Title: Homo sapiens TAOK2 (Serine/threonine-protein kinase TAO2) [Q9UL54] (entries 1 to 151 of 302)

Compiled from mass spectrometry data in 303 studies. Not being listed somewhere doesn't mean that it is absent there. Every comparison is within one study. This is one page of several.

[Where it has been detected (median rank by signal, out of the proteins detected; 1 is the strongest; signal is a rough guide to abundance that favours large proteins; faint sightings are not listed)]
- prefrontal cortex [no. 1700 of 8500 (1 study)]
- MO3.13 cells [no. 750 of 1300 (1 study)]
- 1321N1 cells [no. 2400 of 11000 (1 study)]
- RCC4 cells [no. 2000 of 6300 (1 study)]
- MD55A3 cells [no. 2300 of 7700 (1 study)]
- iPSC-derived dopaminergic neurons [no. 2600 of 8800 (1 study)]
- renal proximal tubular epithelial cells (Homo sapiens with BK polyomavirus) [no. 2500 of 7500 (1 study)]
- KBM-7 cells [no. 2500 of 7500 (1 study)]
- renal proximal tubular epithelial cells [no. 2500 of 7500 (1 study)]
- soleus muscle [no. 2200 of 5800 (1 study)]
- dermal microvascular endothelial cells [no. 2400 of 6500 (1 study)]
- MAST109 cells [no. 2800 of 8700 (1 study)]
- BT-20 cells [no. 2700 of 8100 (1 study)]
- urothelial cells (Homo sapiens with BK polyomavirus) [no. 2600 of 7500 (1 study)]
- BT-549 cells [no. 2600 of 7200 (2 studies, 1300 to 3800)]
- urothelial cells [no. 2600 of 7500 (1 study)]
- white matter [no. 2000 of 4100 (2 studies, 520 to 3400)]
- mesangial cells [no. 2600 of 6800 (1 study)]
- KM12 cells [no. 2300 of 5500 (2 studies, 2000 to 2600)]
- JJN-3 cells [no. 2900 of 8400 (1 study)]
- fibroblasts (Homo sapiens with Murine respirovirus) [no. 2700 of 7300 (1 study)]
- Mast97 cells [no. 3000 of 8700 (1 study)]
- adrenal gland [no. 2700 of 6900 (2 studies, 540 to 4800)]
- iPSC-derived neural cells [no. 2900 of 8300 (1 study)]
- temporal cortex [no. 2300 of 4800 (2 studies, 1900 to 2600)]
- NALM-6 cells [no. 2900 of 8100 (1 study)]
- VL-17A cells [no. 2600 of 6100 (1 study)]
- kidney tubular epithelial cells [no. 3200 of 9200 (1 study)]
- D283 Med cells [no. 3200 of 9600 (1 study)]
- cortical organoids [no. 2600 of 6100 (1 study)]
- Huh7 cells (Homo sapiens with Severe acute respiratory syndrome coronavirus 2) [no. 3000 of 7600 (1 study)]
- CA1 region of hippocampus [no. 2500 of 5300 (1 study)]
- KM12L4a cells [no. 2600 of 5600 (1 study)]
- KCNR cells [no. 3200 of 8700 (1 study)]
- valve interstitial cells [no. 3000 of 7600 (1 study)]
- HFFF-TERT fibroblasts (Homo sapiens with Human betaherpesvirus 5) [no. 2900 of 7000 (2 studies, 2700 to 3200)]
- iPSC-derived cortical neurons [no. 2600 of 5500 (2 studies, 2500 to 2800)]
- induced neurons [no. 3100 of 7600 (3 studies, 2200 to 3200)]
- iPSC-derived cardioids [no. 2400 of 4600 (1 study)]
- Ewing sarcoma cells [no. 3100 of 7300 (1 study)]
- proximal tubular epithelial cells [no. 2900 of 6400 (1 study)]
- LNCaP AI cells [no. 3000 of 6700 (1 study)]
- iPSC-derived neuronal cells [no. 3200 of 7600 (1 study)]
- peripheral blood leukemia cells [no. 2800 of 5500 (1 study)]
- entorhinal cortex [no. 2600 of 4800 (1 study)]
- Ishikawa cells [no. 3100 of 6800 (1 study)]
- hippocampus [no. 2600 of 4700 (2 studies, 2400 to 2800)]
- vertebra bone marrow [no. 2800 of 5400 (1 study)]
- lentoid bodies [no. 3600 of 8700 (1 study)]
- 293T cells [no. 3400 of 7600 (1 study)]
- endothelial colony forming cells [no. 3600 of 8300 (1 study)]
- OCI-Ly1 cells [no. 3500 of 7900 (1 study)]
- coronary artery endothelial cells [no. 2700 of 4800 (1 study)]
- IMR-90 cells [no. 3400 of 7500 (1 study)]
- 293T cells (Homo sapiens with Severe acute respiratory syndrome coronavirus 2) [no. 3500 of 7600 (1 study)]
- liver sinusoidal endothelial cells [no. 3300 of 6800 (1 study)]
- MEL202 R625G-DEG cells [no. 3600 of 7900 (1 study)]
- pelvis bone marrow [no. 3000 of 5500 (1 study)]
- cholangiocytes [no. 3500 of 7500 (1 study)]
- umbilical vein endothelial cells [no. 3100 of 5600 (2 studies, 2200 to 4000)]
- MCF-7 cells [no. 3500 of 7200 (13 studies, middle half 2600 to 4400)]
- H1299 cells [no. 3600 of 7500 (2 studies, 2300 to 4900)]
- SCC13 cells [no. 2800 of 4400 (1 study)]
- MCF7 and T47D cells [no. 3600 of 7400 (1 study)]
- Huh7 cells [no. 3600 of 7400 (5 studies, 2900 to 4500)]
- NCI-H929 cells [no. 3900 of 8500 (1 study)]
- Flp-In T-REx 293 cells [no. 3800 of 8300 (1 study)]
- mesenchymal stem cells [no. 3500 of 6900 (2 studies)]
- Calu-3 cells (Homo sapiens with Severe acute respiratory syndrome coronavirus 2) [no. 3700 of 7400 (1 study)]
- perirhinal cortex [no. 3000 of 4900 (1 study)]
- SK-MEL-28 cells [no. 4400 of 11000 (1 study)]
- T47D cells [no. 3500 of 6900 (1 study)]
- embryonic stem cells [no. 4100 of 9300 (2 studies, 3400 to 4900)]
- peripheral blood AML blasts [no. 3200 of 5500 (1 study)]
- blood neutrophils [no. 3000 of 5000 (1 study)]
- brain [no. 3100 of 5100 (3 studies, 2700 to 4100)]
- HEK293T cells [no. 3800 of 7600 (13 studies, middle half 3200 to 4900)]
- HUVEC [no. 4000 of 8500 (3 studies, 3400 to 4200)]
- T-REx-293 cells [no. 4100 of 8900 (1 study)]
- fibroblasts [no. 3700 of 7300 (3 studies, 2700 to 4700)]
- cardiac organoids [no. 3500 of 6600 (1 study)]
- Huh7 cells (Homo sapiens with MERS coronavirus) [no. 3600 of 6900 (1 study)]
- blood outgrowth endothelial cells [no. 4000 of 8300 (1 study)]
- HFFF-TERT fibroblasts (Homo sapiens with human cytomegalovirus) [no. 3300 of 5800 (1 study)]
- MDA-MB-468 cells [no. 4600 of 11000 (1 study)]
- A549 cells (Homo sapiens with Simian adenovirus Y25 with Severe acute respiratory syndrome coronavirus 2) [no. 3600 of 6400 (1 study)]
- THP-1 macrophages [no. 3600 of 6300 (2 studies, 3000 to 4100)]
- brain microvascular endothelial cells [no. 3300 of 5300 (3 studies, 2000 to 4400)]
- RKO cells [no. 3800 of 7100 (2 studies, 3600 to 4100)]
- AML cells [no. 3400 of 5700 (1 study)]
- fibroblasts (Homo sapiens with Human betaherpesvirus 5) [no. 3800 of 6900 (1 study)]
- hepatic stellate cells [no. 3700 of 6400 (1 study)]
- HEK293 cells [no. 4000 of 7500 (17 studies, middle half 3300 to 4900)]
- foreskin fibroblasts [no. 3900 of 7200 (1 study)]
- lung endothelial cells [no. 4300 of 8500 (1 study)]
- cardiac endothelial cells [no. 4300 of 8400 (1 study)]
- liver endothelial cells [no. 4300 of 8400 (1 study)]
- A549-hACE2 cells (Homo sapiens with Severe acute respiratory syndrome coronavirus 2) [no. 3800 of 6700 (1 study)]
- SK-N-BE(2) cells [no. 4100 of 7600 (1 study)]
- osteoblasts [no. 4000 of 7100 (1 study)]
- HCT116 cells [no. 4200 of 7800 (9 studies, middle half 3600 to 4800)]
- kidney endothelial cells [no. 4400 of 8500 (1 study)]
- A549-hACE2 cells [no. 3900 of 6700 (1 study)]
- aortic endothelial cells [no. 4400 of 8600 (1 study)]
- bone marrow mesenchymal stem cells [no. 4000 of 7100 (1 study)]
- MDA-MB-231 cells [no. 4000 of 7000 (5 studies, 2600 to 6500)]
- A375 cells [no. 4100 of 7400 (4 studies, 2800 to 5400)]
- brain endothelial cells [no. 4400 of 8500 (1 study)]
- 1BR3-hTERT cells [no. 4100 of 7400 (1 study)]
- MIA PaCa-2 cells [no. 3800 of 6100 (3 studies, 3500 to 3900)]
- Hs 578T cells [no. 3600 of 5600 (2 studies, 3500 to 3800)]
- skin fibroblasts [no. 3900 of 6500 (2 studies, 2800 to 5000)]
- colorectal cancer organoids [no. 3800 of 6200 (1 study)]
- SEM cells [no. 4400 of 8100 (1 study)]
- fibroblasts (Homo sapiens with human cytomegalovirus) [no. 4000 of 6600 (1 study)]
- TT cells [no. 4400 of 8100 (1 study)]
- osteosarcoma cells [no. 4100 of 7100 (1 study)]
- germinal vesicle oocytes [no. 3800 of 6000 (1 study)]
- neurons [no. 3700 of 5800 (1 study)]
- PANC-1 cells [no. 4100 of 7200 (4 studies, 3800 to 4400)]
- synovial membrane [no. 4100 of 7000 (1 study)]
- cerebral cortex [no. 3700 of 5500 (2 studies, 3500 to 3800)]
- HT-1080 cells [no. 4600 of 8900 (1 study)]
- embryoid bodies [no. 4200 of 7200 (1 study)]
- 2-cell embryo [no. 3900 of 6100 (1 study)]
- LS180 cells [no. 5200 of 11000 (1 study)]
- A549 cells [no. 4400 of 8000 (7 studies, 3600 to 5600)]
- U1 cells (Homo sapiens with Human immunodeficiency virus 1) [no. 4000 of 6400 (1 study)]
- A549 cells (Homo sapiens with Influenza A virus) [no. 4700 of 8800 (2 studies, 3800 to 5600)]
- hTERT RPE-1 cells [no. 4400 of 7800 (2 studies, 3300 to 5500)]
- dermal fibroblasts [no. 3800 of 5900 (1 study)]
- Jurkat cells [no. 4500 of 8100 (4 studies, 3800 to 5400)]
- iPSC-derived cardiomyocytes [no. 4700 of 8800 (2 studies, 4500 to 4800)]
- NB1 cells [no. 4600 of 8300 (2 studies)]
- THP-1 macrophages (Homo sapiens with Vaccinia virus) [no. 4300 of 7200 (1 study)]
- prostate cancer cells [no. 4900 of 9600 (1 study)]
- T24 cells [no. 4400 of 7700 (2 studies, 3800 to 5100)]
- HaCaT cells (Homo sapiens with Human alphaherpesvirus 1) [no. 3800 of 5800 (1 study)]
- LS1034 cells [no. 4500 of 7900 (1 study)]
- ARPE-19 cells [no. 4600 of 8300 (1 study)]
- K562 cells [no. 4400 of 7500 (11 studies, middle half 3400 to 4600)]
- HaCaT cells [no. 4700 of 8400 (3 studies, 3800 to 5700)]
- double-positive cells [no. 3900 of 5800 (1 study)]
- HMC3 cells [no. 4600 of 8100 (2 studies, 4400 to 4800)]
- CD34+ hematopoietic stem/progenitor cells [no. 4300 of 7000 (1 study)]
- T-ALL cells [no. 4500 of 7500 (1 study)]
- U937 cells [no. 4300 of 6800 (2 studies, 4100 to 4500)]
- cancer cell lines [no. 4400 of 7300 (1 study)]
- GP2d cells [no. 4200 of 6700 (1 study)]
- A549-ACE2 cells (Homo sapiens with Severe acute respiratory syndrome coronavirus 2) [no. 4100 of 6300 (1 study)]
- SUM159PT cells [no. 4400 of 7200 (1 study)]